# Proteins of the extracellular medium of fresh Siberian sturgeon semen (1 to 249 of 747)

Fresh semen of adult Siberian sturgeon (Acipenser baerii) was diluted with an immobilizing buffer and centrifuged twice to remove spermatozoa. The remaining fluid was analysed by label-free proteomics. In sturgeon this seminal fluid forms in the excretory ducts, and its makeup affects how sperm survive storage.

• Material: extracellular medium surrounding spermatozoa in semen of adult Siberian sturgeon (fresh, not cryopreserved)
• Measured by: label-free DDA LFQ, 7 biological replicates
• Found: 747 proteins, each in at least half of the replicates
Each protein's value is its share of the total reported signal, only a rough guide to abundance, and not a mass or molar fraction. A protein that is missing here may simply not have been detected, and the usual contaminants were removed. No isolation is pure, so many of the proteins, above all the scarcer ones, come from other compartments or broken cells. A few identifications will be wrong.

{"id": "XP_033869101.3", "description": "albumin 2-like", "abundance (%)": 5.1, "seen_in": "7/7"}
{"id": "KAK1174757.1", "description": "serum albumin 2-like", "abundance (%)": 4.2, "seen_in": "7/7"}
{"id": "XP_033894951.3", "description": "serotransferrin-2", "abundance (%)": 4.2, "seen_in": "7/7"}
{"id": "AGO06423.1", "description": "immunoglobulin mu subclass 2 heavy chain variable region, partial", "abundance (%)": 3.1, "seen_in": "7/7"}
{"id": "QOI31301.1", "description": "transferrin a precursor, partial", "abundance (%)": 2.8, "seen_in": "7/7"}
{"id": "AWO67245.1", "description": "immunoglobulin kappa light chain", "abundance (%)": 2.6, "seen_in": "7/7"}
{"id": "RXM92011.1", "description": "hypothetical protein EOD39_20582", "abundance (%)": 2.4, "seen_in": "7/7"}
{"id": "QOI31296.1", "description": "hemopexin precursor, partial", "abundance (%)": 2.3, "seen_in": "7/7"}
{"id": "XP_034773370.2", "description": "apolipoprotein A-I-like", "abundance (%)": 2.3, "seen_in": "7/7"}
{"id": "XP_033883372.3", "description": "vitamin K-dependent protein S-like", "abundance (%)": 2, "seen_in": "7/7"}
{"id": "RXM98102.1", "description": "Alpha-1-antiproteinase 2", "abundance (%)": 1.7, "seen_in": "7/7"}
{"id": "XP_033858110.3", "description": "semaphorin-4E-like", "abundance (%)": 1.5, "seen_in": "7/7"}
{"id": "CAA73703.1", "description": "immunoglobulin heavy chain", "abundance (%)": 1.5, "seen_in": "7/7"}
{"id": "KAK1141669.1", "description": "apolipoprotein A-I-like", "abundance (%)": 1.4, "seen_in": "7/7"}
{"id": "XP_033885384.3", "description": "serotransferrin-2", "abundance (%)": 1.4, "seen_in": "7/7"}
{"id": "XP_058868727.1", "description": "beta-Ala-His dipeptidase-like isoform X3", "abundance (%)": 1.3, "seen_in": "7/7"}
{"id": "AAB29779.1", "description": "immunoglobulin heavy chain variable region {N-terminal}", "abundance (%)": 1.3, "seen_in": "7/7"}
{"id": "XP_033884412.2", "description": "alpha-2-HS-glycoprotein-like isoform X2", "abundance (%)": 1.2, "seen_in": "7/7"}
{"id": "RXM98004.1", "description": "Serum amyloid P-component", "abundance (%)": 1.1, "seen_in": "7/7"}
{"id": "KAK1155406.1", "description": "fish-egg lectin-like isoform X2", "abundance (%)": 1.1, "seen_in": "7/7"}
{"id": "XP_058842741.1", "description": "protein AMBP-like", "abundance (%)": 1.1, "seen_in": "7/7"}
{"id": "XP_033909454.3", "description": "ovochymase-2-like isoform X1", "abundance (%)": 1.1, "seen_in": "7/7"}
{"id": "KAK1162644.1", "description": "alpha-2-HS-glycoprotein-like", "abundance (%)": 1, "seen_in": "7/7"}
{"id": "XP_058855250.1", "description": "transmembrane protease serine 11C-like", "abundance (%)": 1, "seen_in": "7/7"}
{"id": "XP_058887894.1", "description": "antithrombin-III", "abundance (%)": 0.98, "seen_in": "7/7"}
{"id": "XP_033894518.2", "description": "histidine-rich glycoprotein-like", "abundance (%)": 0.92, "seen_in": "7/7"}
{"id": "KAK1174694.1", "description": "alpha-1-antitrypsin-like", "abundance (%)": 0.91, "seen_in": "7/7"}
{"id": "XP_058889980.1", "description": "uncharacterized protein col6a3", "abundance (%)": 0.86, "seen_in": "7/7"}
{"id": "RXM98133.1", "description": "Carbonic anhydrase 15", "abundance (%)": 0.84, "seen_in": "7/7"}
{"id": "XP_033894067.3", "description": "fetuin-B-like", "abundance (%)": 0.81, "seen_in": "7/7"}
{"id": "QOI31302.1", "description": "transferrin a precursor, partial", "abundance (%)": 0.78, "seen_in": "7/7"}
{"id": "XP_058871225.1", "description": "semaphorin-4E-like", "abundance (%)": 0.76, "seen_in": "7/7"}
{"id": "XP_058865670.1", "description": "alpha-2-macroglobulin-like protein 1", "abundance (%)": 0.75, "seen_in": "7/7"}
{"id": "XP_058870552.1", "description": "beta-enolase", "abundance (%)": 0.75, "seen_in": "7/7"}
{"id": "XP_058862808.1", "description": "complement C3 isoform X1", "abundance (%)": 0.74, "seen_in": "7/7"}
{"id": "QOI31303.1", "description": "transferrin a precursor, partial", "abundance (%)": 0.73, "seen_in": "7/7"}
{"id": "XP_058873017.1", "description": "fructose-bisphosphate aldolase A-like", "abundance (%)": 0.71, "seen_in": "7/7"}
{"id": "RXM28263.1", "description": "Eukaryotic initiation factor 4A-II", "abundance (%)": 0.7, "seen_in": "7/7"}
{"id": "XP_058871280.1", "description": "sex hormone-binding globulin", "abundance (%)": 0.63, "seen_in": "7/7"}
{"id": "KAK1165420.1", "description": "antithrombin-III", "abundance (%)": 0.62, "seen_in": "7/7"}
{"id": "XP_058864877.1", "description": "lipocalin-like", "abundance (%)": 0.53, "seen_in": "7/7"}
{"id": "XP_058843808.1", "description": "alpha-1-antitrypsin homolog", "abundance (%)": 0.51, "seen_in": "7/7"}
{"id": "AWO67248.1", "description": "immunoglobulin kappa light chain", "abundance (%)": 0.51, "seen_in": "7/7"}
{"id": "XP_033897904.1", "description": "glyceraldehyde-3-phosphate dehydrogenase", "abundance (%)": 0.48, "seen_in": "7/7"}
{"id": "XP_033892407.2", "description": "glycogen phosphorylase, liver form-like", "abundance (%)": 0.47, "seen_in": "7/7"}
{"id": "XP_033848222.1", "description": "cytosolic non-specific dipeptidase", "abundance (%)": 0.42, "seen_in": "7/7"}
{"id": "AGO06424.1", "description": "immunoglobulin mu subclass 3 heavy chain variable region, partial", "abundance (%)": 0.42, "seen_in": "5/7"}
{"id": "KAK1171676.1", "description": "cystatin-like isoform X2", "abundance (%)": 0.41, "seen_in": "7/7"}
{"id": "XP_033896641.3", "description": "haptoglobin-like", "abundance (%)": 0.39, "seen_in": "7/7"}
{"id": "XP_058881056.1", "description": "complement component C9", "abundance (%)": 0.39, "seen_in": "7/7"}
{"id": "XP_034774268.2", "description": "membrane cofactor protein-like", "abundance (%)": 0.39, "seen_in": "7/7"}
{"id": "XP_033902294.1", "description": "pyruvate kinase PKM isoform X2", "abundance (%)": 0.38, "seen_in": "7/7"}
{"id": "XP_058857118.1", "description": "phosphoglycerate kinase 1", "abundance (%)": 0.38, "seen_in": "7/7"}
{"id": "XP_033888526.3", "description": "arylsulfatase A-like", "abundance (%)": 0.35, "seen_in": "7/7"}
{"id": "XP_034766837.2", "description": "tyrosinase-like", "abundance (%)": 0.34, "seen_in": "7/7"}
{"id": "CAA11014.1", "description": "immunoglobulin heavy chain, partial", "abundance (%)": 0.33, "seen_in": "7/7"}
{"id": "RXN02190.1", "description": "Galectin-3-binding protein", "abundance (%)": 0.33, "seen_in": "7/7"}
{"id": "RXM99468.1", "description": "Serum albumin 2, partial", "abundance (%)": 0.32, "seen_in": "7/7"}
{"id": "XP_034784331.1", "description": "cadherin-1-like", "abundance (%)": 0.32, "seen_in": "7/7"}
{"id": "XP_058874970.1", "description": "alpha-1-antitrypsin homolog", "abundance (%)": 0.32, "seen_in": "7/7"}
{"id": "KAK1161627.1", "description": "L-lactate dehydrogenase A chain-like", "abundance (%)": 0.32, "seen_in": "7/7"}
{"id": "RXM99796.1", "description": "Pantetheinase", "abundance (%)": 0.31, "seen_in": "7/7"}
{"id": "XP_058871989.1", "description": "glycogen phosphorylase, muscle form-like", "abundance (%)": 0.31, "seen_in": "7/7"}
{"id": "KAK1170598.1", "description": "angiotensinogen", "abundance (%)": 0.31, "seen_in": "7/7"}
{"id": "XP_058870465.1", "description": "sex hormone-binding globulin-like", "abundance (%)": 0.3, "seen_in": "7/7"}
{"id": "XP_058867639.1", "description": "tyrosinase-like", "abundance (%)": 0.3, "seen_in": "7/7"}
{"id": "AWO67267.1", "description": "immunoglobulin kappa light chain, partial", "abundance (%)": 0.29, "seen_in": "7/7"}
{"id": "ABB76174.1", "description": "immunoglobulin mu heavy chain, partial", "abundance (%)": 0.29, "seen_in": "7/7"}
{"id": "XP_034784330.1", "description": "B-cadherin-like", "abundance (%)": 0.28, "seen_in": "7/7"}
{"id": "XP_033890351.1", "description": "alpha-1-antitrypsin-like isoform X1", "abundance (%)": 0.28, "seen_in": "7/7"}
{"id": "XP_058864621.1", "description": "phosphoglycerate mutase 2", "abundance (%)": 0.28, "seen_in": "7/7"}
{"id": "XP_033885526.1", "description": "apolipoprotein Db", "abundance (%)": 0.27, "seen_in": "7/7"}
{"id": "XP_058843530.1", "description": "protein Z-dependent protease inhibitor-like", "abundance (%)": 0.27, "seen_in": "7/7"}
{"id": "XP_033897709.3", "description": "dipeptidase 1", "abundance (%)": 0.27, "seen_in": "7/7"}
{"id": "XP_033856346.1", "description": "carbonic anhydrase-like", "abundance (%)": 0.27, "seen_in": "7/7"}
{"id": "AWO67254.1", "description": "immunoglobulin kappa light chain, partial", "abundance (%)": 0.27, "seen_in": "7/7"}
{"id": "RXM36218.1", "description": "Fascin", "abundance (%)": 0.27, "seen_in": "7/7"}
{"id": "XP_058853723.1", "description": "fatty acid-binding protein, heart-like isoform X2", "abundance (%)": 0.27, "seen_in": "7/7"}
{"id": "XP_058856444.1", "description": "serum amyloid P-component-like", "abundance (%)": 0.26, "seen_in": "5/7"}
{"id": "RXM37379.1", "description": "Actin, cytoplasmic type 5", "abundance (%)": 0.26, "seen_in": "7/7"}
{"id": "XP_058850198.1", "description": "polyubiquitin-C", "abundance (%)": 0.26, "seen_in": "7/7"}
{"id": "XP_033909377.2", "description": "prothrombin", "abundance (%)": 0.26, "seen_in": "7/7"}
{"id": "XP_058875296.1", "description": "hemicentin-1-like isoform X1", "abundance (%)": 0.25, "seen_in": "7/7"}
{"id": "XP_058867370.1", "description": "acrosin-like, partial", "abundance (%)": 0.25, "seen_in": "7/7"}
{"id": "RXM96052.1", "description": "Cytosolic non-specific dipeptidase, partial", "abundance (%)": 0.24, "seen_in": "7/7"}
{"id": "XP_033884645.1", "description": "uncharacterized protein LOC117417062", "abundance (%)": 0.24, "seen_in": "7/7"}
{"id": "KAK1157533.1", "description": "alpha-2-antiplasmin-like", "abundance (%)": 0.24, "seen_in": "7/7"}
{"id": "XP_033894881.3", "description": "galectin-3-binding protein-like", "abundance (%)": 0.24, "seen_in": "6/7"}
{"id": "XP_033897967.2", "description": "C-type lectin domain family 4 member E-like", "abundance (%)": 0.24, "seen_in": "7/7"}
{"id": "XP_033866419.1", "description": "superoxide dismutase", "abundance (%)": 0.24, "seen_in": "7/7"}
{"id": "XP_058864786.1", "description": "complement factor B-like", "abundance (%)": 0.24, "seen_in": "7/7"}
{"id": "ABB76149.1", "description": "immunoglobulin heavy chain constant region, partial", "abundance (%)": 0.23, "seen_in": "6/7"}
{"id": "XP_033873665.3", "description": "pantetheinase-like", "abundance (%)": 0.23, "seen_in": "7/7"}
{"id": "KAK1154020.1", "description": "riboflavin-binding protein-like", "abundance (%)": 0.23, "seen_in": "5/7"}
{"id": "RXM32563.1", "description": "Glucose-6-phosphate isomerase", "abundance (%)": 0.23, "seen_in": "7/7"}
{"id": "XP_058847986.1", "description": "NPC intracellular cholesterol transporter 2-like", "abundance (%)": 0.23, "seen_in": "7/7"}
{"id": "XP_058876081.1", "description": "peptidyl-prolyl cis-trans isomerase-like", "abundance (%)": 0.22, "seen_in": "7/7"}
{"id": "XP_033854723.1", "description": "ATP-dependent 6-phosphofructokinase, platelet type-like isoform X9", "abundance (%)": 0.22, "seen_in": "7/7"}
{"id": "XP_033858495.1", "description": "tubulin alpha chain, testis-specific", "abundance (%)": 0.22, "seen_in": "7/7"}
{"id": "KAK1157136.1", "description": "semaphorin-4E-like", "abundance (%)": 0.22, "seen_in": "6/7"}
{"id": "XP_033861033.1", "description": "cathepsin B-like", "abundance (%)": 0.21, "seen_in": "7/7"}
{"id": "XP_058862314.1", "description": "immunoglobulin kappa light chain-like isoform X3", "abundance (%)": 0.21, "seen_in": "5/7"}
{"id": "RXM31931.1", "description": "Riboflavin-binding protein", "abundance (%)": 0.2, "seen_in": "7/7"}
{"id": "XP_033885647.1", "description": "retinol-binding protein 4", "abundance (%)": 0.19, "seen_in": "7/7"}
{"id": "XP_034769630.2", "description": "riboflavin-binding protein-like, partial", "abundance (%)": 0.19, "seen_in": "7/7"}
{"id": "RXM92143.1", "description": "Fibrinogen alpha chain", "abundance (%)": 0.19, "seen_in": "7/7"}
{"id": "XP_033851219.1", "description": "calmodulin-1", "abundance (%)": 0.18, "seen_in": "7/7"}
{"id": "XP_058882936.1", "description": "lumican", "abundance (%)": 0.18, "seen_in": "7/7"}
{"id": "CAB37329.1", "description": "immunoglobulin light chain", "abundance (%)": 0.18, "seen_in": "7/7"}
{"id": "XP_058861654.1", "description": "tubulin beta-4B chain-like", "abundance (%)": 0.17, "seen_in": "7/7"}
{"id": "XP_058872758.1", "description": "fish-egg lectin-like isoform X2", "abundance (%)": 0.17, "seen_in": "7/7"}
{"id": "XP_058865273.1", "description": "neural cell adhesion molecule 1-B-like isoform X4", "abundance (%)": 0.17, "seen_in": "7/7"}
{"id": "XP_033873135.3", "description": "plasminogen", "abundance (%)": 0.17, "seen_in": "7/7"}
{"id": "CAB44569.1", "description": "immunoglobulin light chain, partial", "abundance (%)": 0.16, "seen_in": "7/7"}
{"id": "RXM29826.1", "description": "Transthyretin", "abundance (%)": 0.15, "seen_in": "7/7"}
{"id": "XP_058869265.1", "description": "glycerol-3-phosphate dehydrogenase", "abundance (%)": 0.15, "seen_in": "7/7"}
{"id": "XP_033893485.1", "description": "creatine kinase B-type", "abundance (%)": 0.15, "seen_in": "7/7"}
{"id": "XP_058866094.1", "description": "alpha-2-macroglobulin-like protein 1 isoform X2", "abundance (%)": 0.15, "seen_in": "7/7"}
{"id": "XP_033853803.3", "description": "complement C3-like", "abundance (%)": 0.15, "seen_in": "7/7"}
{"id": "XP_058873589.1", "description": "inter-alpha-trypsin inhibitor heavy chain H3-like isoform X14", "abundance (%)": 0.14, "seen_in": "7/7"}
{"id": "XP_033895641.1", "description": "ficolin-2-like", "abundance (%)": 0.14, "seen_in": "6/7"}
{"id": "XP_033894253.3", "description": "ceruloplasmin", "abundance (%)": 0.14, "seen_in": "7/7"}
{"id": "XP_058855597.1", "description": "fatty acid-binding protein, heart", "abundance (%)": 0.14, "seen_in": "6/7"}
{"id": "XP_058875892.1", "description": "apolipoprotein Eb-like", "abundance (%)": 0.14, "seen_in": "7/7"}
{"id": "XP_058866734.1", "description": "complement factor B-like isoform X1", "abundance (%)": 0.14, "seen_in": "7/7"}
{"id": "XP_058845949.1", "description": "ficolin-1-like", "abundance (%)": 0.13, "seen_in": "5/7"}
{"id": "XP_033894692.1", "description": "kininogen-like", "abundance (%)": 0.13, "seen_in": "6/7"}
{"id": "XP_058862220.1", "description": "ammonium transporter Rh type B-like isoform X1", "abundance (%)": 0.12, "seen_in": "7/7"}
{"id": "XP_033894869.1", "description": "uncharacterized protein LOC117423352", "abundance (%)": 0.12, "seen_in": "7/7"}
{"id": "XP_058858466.1", "description": "actin-like isoform X1", "abundance (%)": 0.12, "seen_in": "7/7"}
{"id": "KAK1175073.1", "description": "insulin-like growth factor-binding protein 7", "abundance (%)": 0.12, "seen_in": "7/7"}
{"id": "XP_058872168.1", "description": "parvalbumin alpha-like", "abundance (%)": 0.12, "seen_in": "6/7"}
{"id": "KAK1170506.1", "description": "malate dehydrogenase 1Ab, NAD (soluble)", "abundance (%)": 0.11, "seen_in": "7/7"}
{"id": "AWO67244.1", "description": "immunoglobulin kappa light chain", "abundance (%)": 0.11, "seen_in": "7/7"}
{"id": "XP_033869192.2", "description": "ATP synthase subunit alpha, mitochondrial", "abundance (%)": 0.11, "seen_in": "6/7"}
{"id": "UVC32807.1", "description": "C-reactive protein", "abundance (%)": 0.11, "seen_in": "6/7"}
{"id": "XP_033890513.3", "description": "alpha-1-antitrypsin-like", "abundance (%)": 0.11, "seen_in": "7/7"}
{"id": "XP_034782806.1", "description": "ubiquitin carboxyl-terminal hydrolase 7 isoform X2", "abundance (%)": 0.11, "seen_in": "7/7"}
{"id": "XP_033892947.1", "description": "tubulin beta-4B chain", "abundance (%)": 0.11, "seen_in": "6/7"}
{"id": "XP_033892713.3", "description": "uncharacterized protein LOC117422137", "abundance (%)": 0.11, "seen_in": "7/7"}
{"id": "XP_033883434.3", "description": "phosphoglucomutase-1 isoform X2", "abundance (%)": 0.11, "seen_in": "7/7"}
{"id": "KAK1173739.1", "description": "hypothetical protein AOXY_G3926", "abundance (%)": 0.11, "seen_in": "6/7"}
{"id": "XP_034778660.2", "description": "cystatin-B-like", "abundance (%)": 0.11, "seen_in": "7/7"}
{"id": "KAK1151619.1", "description": "type-4 ice-structuring protein LS-12-like", "abundance (%)": 0.11, "seen_in": "6/7"}
{"id": "XP_033913906.1", "description": "puromycin-sensitive aminopeptidase-like", "abundance (%)": 0.11, "seen_in": "7/7"}
{"id": "KAK1161976.1", "description": "hypothetical protein AOXY_G18235", "abundance (%)": 0.1, "seen_in": "7/7"}
{"id": "KAK1153197.1", "description": "hypothetical protein AOXY_G30083", "abundance (%)": 0.1, "seen_in": "7/7"}
{"id": "XP_034783580.2", "description": "glycogen phosphorylase, liver form-like", "abundance (%)": 0.1, "seen_in": "6/7"}
{"id": "KAK1153940.1", "description": "complement C3-like isoform X1", "abundance (%)": 0.1, "seen_in": "7/7"}
{"id": "XP_058876867.1", "description": "myoglobin-like", "abundance (%)": 0.1, "seen_in": "7/7"}
{"id": "XP_058879850.1", "description": "cystatin-like", "abundance (%)": 0.1, "seen_in": "7/7"}
{"id": "XP_033899680.3", "description": "fibronectin-like isoform X4", "abundance (%)": 0.098, "seen_in": "7/7"}
{"id": "XP_058847593.1", "description": "cochlin-like isoform X2", "abundance (%)": 0.097, "seen_in": "7/7"}
{"id": "XP_033906967.1", "description": "14-3-3 protein epsilon isoform X1", "abundance (%)": 0.096, "seen_in": "7/7"}
{"id": "XP_058874935.1", "description": "hemicentin-1-like", "abundance (%)": 0.094, "seen_in": "7/7"}
{"id": "XP_033870112.1", "description": "fibrinogen gamma chain", "abundance (%)": 0.093, "seen_in": "7/7"}
{"id": "XP_058888751.1", "description": "heparin cofactor 2-like", "abundance (%)": 0.092, "seen_in": "7/7"}
{"id": "XP_034766831.2", "description": "tyrosinase-like", "abundance (%)": 0.091, "seen_in": "7/7"}
{"id": "XP_034770666.1", "description": "histone H2B 1/2-like", "abundance (%)": 0.088, "seen_in": "7/7"}
{"id": "ABB76178.1", "description": "immunoglobulin mu heavy chain, partial", "abundance (%)": 0.087, "seen_in": "7/7"}
{"id": "CAB44551.1", "description": "immunoglobulin light chain, partial", "abundance (%)": 0.087, "seen_in": "6/7"}
{"id": "XP_033895658.3", "description": "vitamin K-dependent protein C", "abundance (%)": 0.087, "seen_in": "7/7"}
{"id": "XP_033895934.1", "description": "glucose-6-phosphate isomerase", "abundance (%)": 0.086, "seen_in": "7/7"}
{"id": "KAK1176090.1", "description": "hypothetical protein AOXY_G899", "abundance (%)": 0.085, "seen_in": "6/7"}
{"id": "RXM91366.1", "description": "Type-4 ice-structuring protein LS-12", "abundance (%)": 0.084, "seen_in": "6/7"}
{"id": "XP_058877041.1", "description": "transcobalamin-1-like", "abundance (%)": 0.083, "seen_in": "7/7"}
{"id": "XP_033851922.3", "description": "heat shock cognate 70 kDa protein", "abundance (%)": 0.083, "seen_in": "7/7"}
{"id": "XP_058876842.1", "description": "uncharacterized protein LOC117435671", "abundance (%)": 0.083, "seen_in": "7/7"}
{"id": "XP_058883202.1", "description": "cAMP-dependent protein kinase type II-beta regulatory subunit-like isoform X1", "abundance (%)": 0.081, "seen_in": "6/7"}
{"id": "XP_058857980.1", "description": "butyrophilin-like protein 2", "abundance (%)": 0.081, "seen_in": "7/7"}
{"id": "XP_058878750.1", "description": "calcium-binding tyrosine phosphorylation-regulated protein-like isoform X2", "abundance (%)": 0.081, "seen_in": "7/7"}
{"id": "KAK1163241.1", "description": "hypothetical protein AOXY_G16654", "abundance (%)": 0.078, "seen_in": "4/7"}
{"id": "UVC32806.1", "description": "C-reactive protein", "abundance (%)": 0.078, "seen_in": "5/7"}
{"id": "RXM91670.1", "description": "Coagulation factor IX", "abundance (%)": 0.077, "seen_in": "6/7"}
{"id": "AWO67269.1", "description": "immunoglobulin kappa light chain, partial", "abundance (%)": 0.076, "seen_in": "5/7"}
{"id": "XP_058857542.1", "description": "intelectin-1a-like isoform X1", "abundance (%)": 0.075, "seen_in": "7/7"}
{"id": "CAA73714.1", "description": "immunoglobulin heavy chain, partial", "abundance (%)": 0.073, "seen_in": "7/7"}
{"id": "XP_058859449.1", "description": "adenosylhomocysteinase A", "abundance (%)": 0.072, "seen_in": "7/7"}
{"id": "XP_033900449.1", "description": "ropporin-1-like", "abundance (%)": 0.071, "seen_in": "7/7"}
{"id": "XP_058873406.1", "description": "transketolase-like protein 2", "abundance (%)": 0.07, "seen_in": "7/7"}
{"id": "KAK1163855.1", "description": "hypothetical protein AOXY_G15774", "abundance (%)": 0.068, "seen_in": "7/7"}
{"id": "KAK1138915.1", "description": "alpha-2-macroglobulin-like protein 1 isoform X1", "abundance (%)": 0.068, "seen_in": "7/7"}
{"id": "AWO67291.1", "description": "immunoglobulin kappa light chain", "abundance (%)": 0.067, "seen_in": "7/7"}
{"id": "XP_033869338.2", "description": "fibrinogen alpha chain", "abundance (%)": 0.067, "seen_in": "6/7"}
{"id": "XP_033862827.1", "description": "metalloproteinase inhibitor 4-like", "abundance (%)": 0.065, "seen_in": "7/7"}
{"id": "XP_058876268.1", "description": "cathepsin D-like", "abundance (%)": 0.064, "seen_in": "7/7"}
{"id": "XP_058864926.1", "description": "nectin-2 isoform X2", "abundance (%)": 0.063, "seen_in": "7/7"}
{"id": "XP_033889875.1", "description": "ubiquitin carboxyl-terminal hydrolase isozyme L1-like", "abundance (%)": 0.062, "seen_in": "7/7"}
{"id": "XP_058876526.1", "description": "apolipoprotein A-I-like", "abundance (%)": 0.062, "seen_in": "6/7"}
{"id": "KAK1151755.1", "description": "complement factor B-like, partial", "abundance (%)": 0.062, "seen_in": "7/7"}
{"id": "XP_033862759.3", "description": "selenoprotein P-like", "abundance (%)": 0.061, "seen_in": "6/7"}
{"id": "XP_058853297.1", "description": "plasma kallikrein-like isoform X1", "abundance (%)": 0.059, "seen_in": "7/7"}
{"id": "XP_058857300.1", "description": "uncharacterized protein LOC117430325 isoform X3", "abundance (%)": 0.059, "seen_in": "7/7"}
{"id": "XP_033907986.1", "description": "ganglioside GM2 activator-like", "abundance (%)": 0.059, "seen_in": "7/7"}
{"id": "RXM93845.1", "description": "Atlastin-3", "abundance (%)": 0.059, "seen_in": "6/7"}
{"id": "RXN01526.1", "description": "Calcium-binding tyrosine phosphorylation-regulated protein", "abundance (%)": 0.059, "seen_in": "7/7"}
{"id": "XP_058887794.1", "description": "complement factor H isoform X11", "abundance (%)": 0.057, "seen_in": "7/7"}
{"id": "XP_058861508.1", "description": "prostaglandin-H2 D-isomerase", "abundance (%)": 0.056, "seen_in": "7/7"}
{"id": "KAK1168693.1", "description": "hypothetical protein AOXY_G9515", "abundance (%)": 0.056, "seen_in": "6/7"}
{"id": "XP_033884698.3", "description": "kininogen-like", "abundance (%)": 0.056, "seen_in": "7/7"}
{"id": "XP_033895527.2", "description": "nucleoside diphosphate kinase A-like", "abundance (%)": 0.055, "seen_in": "7/7"}
{"id": "XP_058863934.1", "description": "choline transporter-like protein 2 isoform X3", "abundance (%)": 0.055, "seen_in": "7/7"}
{"id": "XP_033890459.3", "description": "complement factor I isoform X3", "abundance (%)": 0.055, "seen_in": "7/7"}
{"id": "XP_033887121.2", "description": "hemoglobin subunit beta-2-like", "abundance (%)": 0.054, "seen_in": "7/7"}
{"id": "XP_034759710.1", "description": "inter-alpha-trypsin inhibitor heavy chain H3-like", "abundance (%)": 0.054, "seen_in": "7/7"}
{"id": "XP_033869735.3", "description": "fibrinogen beta chain", "abundance (%)": 0.053, "seen_in": "7/7"}
{"id": "XP_033885274.1", "description": "cAMP-dependent protein kinase catalytic subunit beta isoform X2", "abundance (%)": 0.053, "seen_in": "7/7"}
{"id": "XP_058866855.1", "description": "complement C4", "abundance (%)": 0.052, "seen_in": "7/7"}
{"id": "XP_058864787.1", "description": "complement factor B-like", "abundance (%)": 0.052, "seen_in": "7/7"}
{"id": "XP_058853761.1", "description": "transitional endoplasmic reticulum ATPase isoform X1", "abundance (%)": 0.052, "seen_in": "7/7"}
{"id": "RXM29137.1", "description": "Acid sphingomyelinase-like phosphodiesterase 3a", "abundance (%)": 0.052, "seen_in": "7/7"}
{"id": "KAK1140341.1", "description": "heat shock protein beta-1-like", "abundance (%)": 0.051, "seen_in": "7/7"}
{"id": "XP_033887051.1", "description": "multiple inositol polyphosphate phosphatase 1-like isoform X2", "abundance (%)": 0.051, "seen_in": "7/7"}
{"id": "XP_033859679.3", "description": "apolipoprotein B-100-like", "abundance (%)": 0.051, "seen_in": "7/7"}
{"id": "XP_033848742.1", "description": "transthyretin-like isoform X1", "abundance (%)": 0.05, "seen_in": "7/7"}
{"id": "BAD17917.1", "description": "fructose-bisphosphate aldolase A-2, partial", "abundance (%)": 0.049, "seen_in": "6/7"}
{"id": "XP_033913498.1", "description": "L-lactate dehydrogenase A chain", "abundance (%)": 0.049, "seen_in": "7/7"}
{"id": "XP_058863987.1", "description": "complement C3-like isoform X1", "abundance (%)": 0.048, "seen_in": "7/7"}
{"id": "RXN01940.1", "description": "Cathepsin D, partial", "abundance (%)": 0.048, "seen_in": "7/7"}
{"id": "XP_034782243.1", "description": "angiopoietin-related protein 5-like isoform X2", "abundance (%)": 0.047, "seen_in": "7/7"}
{"id": "XP_033864271.3", "description": "vitamin K-dependent protein S-like", "abundance (%)": 0.047, "seen_in": "7/7"}
{"id": "ABB76152.1", "description": "immunoglobulin mu heavy chain, partial", "abundance (%)": 0.047, "seen_in": "6/7"}
{"id": "CAA73710.1", "description": "immunoglobulin heavy chain, partial", "abundance (%)": 0.047, "seen_in": "6/7"}
{"id": "XP_033898015.1", "description": "carboxylesterase 5A-like isoform X2", "abundance (%)": 0.047, "seen_in": "7/7"}
{"id": "XP_033888599.2", "description": "acrosin-like", "abundance (%)": 0.047, "seen_in": "7/7"}
{"id": "XP_033890742.2", "description": "thioredoxin-like isoform X1", "abundance (%)": 0.046, "seen_in": "7/7"}
{"id": "RXN00991.1", "description": "Dickkopf-related protein 3", "abundance (%)": 0.046, "seen_in": "6/7"}
{"id": "XP_033911601.1", "description": "puromycin-sensitive aminopeptidase", "abundance (%)": 0.046, "seen_in": "7/7"}
{"id": "XP_033885460.3", "description": "peroxiredoxin-1", "abundance (%)": 0.045, "seen_in": "7/7"}
{"id": "RXM97211.1", "description": "Actin-like protein 7A", "abundance (%)": 0.045, "seen_in": "6/7"}
{"id": "CAB44618.1", "description": "immunoglobulin light chain, partial", "abundance (%)": 0.044, "seen_in": "4/7"}
{"id": "XP_058891501.1", "description": "ADP-ribosyl cyclase/cyclic ADP-ribose hydrolase 2-like isoform X2", "abundance (%)": 0.044, "seen_in": "7/7"}
{"id": "XP_058865640.1", "description": "neural cell adhesion molecule 1-like isoform X9", "abundance (%)": 0.044, "seen_in": "7/7"}
{"id": "XP_058875156.1", "description": "elongation factor 1-alpha 1-like", "abundance (%)": 0.044, "seen_in": "7/7"}
{"id": "KAK1174075.1", "description": "phosphotriesterase-related protein-like", "abundance (%)": 0.044, "seen_in": "7/7"}
{"id": "ATL63443.1", "description": "", "abundance (%)": 0.044, "seen_in": "7/7"}
{"id": "CAB44607.1", "description": "immunoglobulin light chain, partial", "abundance (%)": 0.044, "seen_in": "5/7"}
{"id": "XP_058851380.1", "description": "creatine kinase U-type, mitochondrial-like", "abundance (%)": 0.043, "seen_in": "7/7"}
{"id": "RXM27252.1", "description": "Dipeptidase 1", "abundance (%)": 0.043, "seen_in": "6/7"}
{"id": "XP_058855896.1", "description": "stabilin-1-like", "abundance (%)": 0.043, "seen_in": "7/7"}
{"id": "b2m", "description": "Beta-2-microglobulin", "abundance (%)": 0.043, "seen_in": "5/7"}
{"id": "XP_058889571.1", "description": "bifunctional purine biosynthesis protein ATIC-like", "abundance (%)": 0.043, "seen_in": "7/7"}
{"id": "CAA11006.1", "description": "immunoglobulin heavy chain, partial", "abundance (%)": 0.043, "seen_in": "6/7"}
{"id": "XP_033884586.3", "description": "glycogen debranching enzyme-like isoform X1", "abundance (%)": 0.042, "seen_in": "7/7"}
{"id": "XP_058877657.1", "description": "uncharacterized protein LOC117410119", "abundance (%)": 0.042, "seen_in": "6/7"}
{"id": "XP_033860497.1", "description": "14-3-3 protein theta", "abundance (%)": 0.042, "seen_in": "7/7"}
{"id": "XP_058887308.1", "description": "titin-like", "abundance (%)": 0.041, "seen_in": "6/7"}
{"id": "XP_033896233.2", "description": "carboxylesterase 5A-like", "abundance (%)": 0.041, "seen_in": "7/7"}
{"id": "XP_058876560.1", "description": "", "abundance (%)": 0.041, "seen_in": "6/7"}

Albumin, transferrin, immunoglobulins, hemopexin, apolipoprotein A-I and protease inhibitors top the list, and complement components are also present. This composition is much like blood plasma, which is typical of fish seminal fluid. Some sperm proteins such as beta-enolase, GAPDH and carbonic anhydrase 15 are also present, probably released from the cells.